PIN4 RNA-binding protein PIN4 in Saccharomyces cerevisiae

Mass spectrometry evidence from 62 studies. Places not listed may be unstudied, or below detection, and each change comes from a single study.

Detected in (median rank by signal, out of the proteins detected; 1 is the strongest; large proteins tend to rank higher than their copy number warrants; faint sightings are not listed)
  colonies  rank 950 of 2500 (1 study)
  cultured cells  rank 1400 of 3300 (57 studies, middle half 1100 to 1900)

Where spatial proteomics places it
  cytosol  yeast cells

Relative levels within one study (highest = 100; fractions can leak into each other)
  fractions of cultured cells: cytosol 100, 12,000 g pellet 23, 6,000 g pellet 21, 3,000 g pellet 20, down to 24,000 g pellet 16

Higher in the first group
  haploid Saccharomyces cerevisiae cells grown in SCD medium | prior heat shock vs no heat shock, 1 h glucose starvation | 1.6× (n=4)

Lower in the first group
  Saccharomyces cerevisiae cells | ethanol vs glucose as carbon source, wild type | 1.6× (n=4)

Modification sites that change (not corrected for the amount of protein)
  S189 phosphorylation (P34217): Saccharomyces cerevisiae cells grown in SD medium | 8 days of starvation vs exponential growth, both untreated | 17× higher (n=3)
  S189 phosphorylation (P34217): Saccharomyces cerevisiae cells grown in SD medium | heat shock vs exponential growth, both untreated | 4.1× higher (n=3)
  S189 phosphorylation (P34217): Saccharomyces cerevisiae wild-type cells grown in synthetic dextrose complete medium | nitrogen starvation vs exponential growth, wild type | 4.6× lower (n=6)
  S189 phosphorylation (P34217): Saccharomyces cerevisiae BY4741 cells | starvation vs exponential growth | 9.9× higher (n=2)
  S190 phosphorylation (P34217): Saccharomyces cerevisiae cells grown in SD medium | 8 days of starvation vs exponential growth, both untreated | 2.3× higher (n=3)
  S190 phosphorylation (P34217): Saccharomyces cerevisiae wild-type cells grown in synthetic dextrose complete medium | nitrogen starvation vs exponential growth, wild type | 4.1× lower (n=6)
  S190 phosphorylation (P34217): Saccharomyces cerevisiae BY4741 cells | starvation vs exponential growth | 2.4× higher (n=2)
  S191 phosphorylation (P34217): Saccharomyces cerevisiae cells grown in SD medium | PKA inhibitor vs untreated, in exponential growth | 1.9× lower (n=3)
  S191 phosphorylation (P34217): Saccharomyces cerevisiae cells grown in SD medium | 8 days of starvation vs exponential growth, both untreated | 4.9× higher (n=3)
  S191 phosphorylation (P34217): Saccharomyces cerevisiae wild-type cells grown in synthetic dextrose complete medium | nitrogen starvation vs exponential growth, wild type | 3× lower (n=6)
  S191 phosphorylation (P34217): Saccharomyces cerevisiae BY4741 cells | starvation vs exponential growth | 4.1× higher (n=2)
  S194 phosphorylation (P34217): Saccharomyces cerevisiae cells grown in synthetic dextrose complete medium | rapamycin for 1 h vs untreated, in npr1 deletion cells | 1.9× higher (n=3)
  S194 phosphorylation (P34217): Saccharomyces cerevisiae cells grown in SD medium | 8 days of starvation vs exponential growth, both untreated | 7.1× lower (n=3)
  S194 phosphorylation (P34217): Saccharomyces cerevisiae cells grown in SD medium | heat shock vs exponential growth, both untreated | 2.8× lower (n=3)
  S194 phosphorylation (P34217): Saccharomyces cerevisiae wild-type cells grown in synthetic dextrose complete medium | nitrogen starvation vs exponential growth, wild type | 2.4× higher (n=6)
  S197 phosphorylation (P34217): Saccharomyces cerevisiae cells grown in SD medium | 8 days of starvation vs exponential growth, both untreated | quantified only in exponential untreated (n=3)
  S197 phosphorylation (P34217): Saccharomyces cerevisiae cells grown in SD medium | heat shock vs exponential growth, both untreated | 15× lower (n=3)
  S197 phosphorylation (P34217): Saccharomyces cerevisiae wild-type cells grown in synthetic dextrose complete medium | nitrogen starvation vs exponential growth, wild type | 3.2× lower (n=6)
  S197 phosphorylation (P34217): Saccharomyces cerevisiae BY4741 cells | starvation vs exponential growth | 8.5× lower (n=2)
  S389 phosphorylation (P34217): Saccharomyces cerevisiae wild-type cells grown in synthetic dextrose complete medium | nitrogen starvation vs exponential growth, wild type | 1.7× higher (n=6)
  S466 phosphorylation (P34217): Saccharomyces cerevisiae cells grown in SD medium | heat shock vs exponential growth, both untreated | 6.7× lower (n=3)
  S466 phosphorylation (P34217): Saccharomyces cerevisiae wild-type cells grown in synthetic dextrose complete medium | nitrogen starvation vs exponential growth, wild type | 2.1× lower (n=6)
  S466 phosphorylation (P34217): Saccharomyces cerevisiae BY4741 cells | starvation vs exponential growth | 15× lower (n=2)
  S519 phosphorylation (P34217): Saccharomyces cerevisiae wild-type cells grown in synthetic dextrose complete medium | nitrogen starvation vs exponential growth, wild type | 1.7× lower (n=6)
  S519 phosphorylation (P34217): Saccharomyces cerevisiae BY4741 cells | starvation vs exponential growth | quantified only in Exponential (n=2)
  S522 phosphorylation (P34217): Saccharomyces cerevisiae wild-type cells grown in synthetic dextrose complete medium | nitrogen starvation vs exponential growth, wild type | 1.7× lower (n=6)
  S541 phosphorylation (P34217): Saccharomyces cerevisiae BY4741 cells | starvation vs exponential growth | 10× lower (n=2)
  S56 phosphorylation (P34217): Saccharomyces cerevisiae cells grown in SD medium | heat shock vs exponential growth, both untreated | quantified only in exponential untreated (n=3)
  S56 phosphorylation (P34217): Saccharomyces cerevisiae wild-type cells grown in synthetic dextrose complete medium | nitrogen starvation vs exponential growth, wild type | 1.5× lower (n=6)
  S636 phosphorylation (P34217): Saccharomyces cerevisiae cells grown in synthetic dextrose complete medium | rapamycin for 1 h vs untreated, in npr1 deletion cells | 2.2× lower (n=3)
  S636 phosphorylation (P34217): Saccharomyces cerevisiae wild-type cells grown in synthetic dextrose complete medium | nitrogen starvation vs exponential growth, wild type | 3.1× lower (n=6)
  S638 phosphorylation (P34217): Saccharomyces cerevisiae cells grown in SD medium | 8 days of starvation vs exponential growth, both untreated | 1.7× lower (n=3)
  S638 phosphorylation (P34217): Saccharomyces cerevisiae wild-type cells grown in synthetic dextrose complete medium | nitrogen starvation vs exponential growth, wild type | 7× lower (n=6)
  S638 phosphorylation (P34217): Saccharomyces cerevisiae BY4741 cells | starvation vs exponential growth | 1.9× lower (n=2)
  S640 phosphorylation (P34217): Saccharomyces cerevisiae cells grown in synthetic dextrose complete medium | rapamycin for 1 h vs untreated, in npr1 deletion cells | 1.6× lower (n=3)
  S640 phosphorylation (P34217): Saccharomyces cerevisiae wild-type cells grown in synthetic dextrose complete medium | nitrogen starvation vs exponential growth, wild type | 5× lower (n=6)
  S640 phosphorylation (P34217): Saccharomyces cerevisiae BY4741 cells | starvation vs exponential growth | 19× higher (n=2)
  S653 phosphorylation (P34217): Saccharomyces cerevisiae cells grown in SD medium | PKA inhibitor vs untreated, in exponential growth | 2.5× higher (n=3)
  S653 phosphorylation (P34217): Saccharomyces cerevisiae cells grown in SD medium | 8 days of starvation vs exponential growth, both untreated | 1.9× lower (n=3)
  S653 phosphorylation (P34217): Saccharomyces cerevisiae cells grown in SD medium | heat shock vs exponential growth, both untreated | 2.1× lower (n=3)
  S653 phosphorylation (P34217): Saccharomyces cerevisiae wild-type cells grown in synthetic dextrose complete medium | nitrogen starvation vs exponential growth, wild type | 3.7× lower (n=6)
  S653 phosphorylation (P34217): Saccharomyces cerevisiae BY4741 cells | starvation vs exponential growth | 1.6× higher (n=2)
  S655 phosphorylation (P34217): Saccharomyces cerevisiae cells grown in synthetic dextrose complete medium | rapamycin for 1 h vs untreated, in npr1 deletion cells | 1.5× lower (n=3)
  S655 phosphorylation (P34217): Saccharomyces cerevisiae cells grown in SD medium | 8 days of starvation vs exponential growth, both untreated | 1.5× lower (n=3)
  S655 phosphorylation (P34217): Saccharomyces cerevisiae wild-type cells grown in synthetic dextrose complete medium | nitrogen starvation vs exponential growth, wild type | 7.1× lower (n=6)
  S655 phosphorylation (P34217): Saccharomyces cerevisiae BY4741 cells | starvation vs exponential growth | 2.1× lower (n=2)
  T390 phosphorylation (P34217): Saccharomyces cerevisiae wild-type cells grown in synthetic dextrose complete medium | nitrogen starvation vs exponential growth, wild type | 1.9× higher (n=6)
  T50 phosphorylation (P34217): Saccharomyces cerevisiae wild-type cells grown in synthetic dextrose complete medium | nitrogen starvation vs exponential growth, wild type | 3.4× lower (n=6)
  T510 phosphorylation (P34217): Saccharomyces cerevisiae wild-type cells grown in synthetic dextrose complete medium | nitrogen starvation vs exponential growth, wild type | 2.9× lower (n=6)
  T512 phosphorylation (P34217): Saccharomyces cerevisiae cells grown in synthetic dextrose complete medium | rapamycin for 1 h vs untreated, in npr1 deletion cells | 1.7× higher (n=3)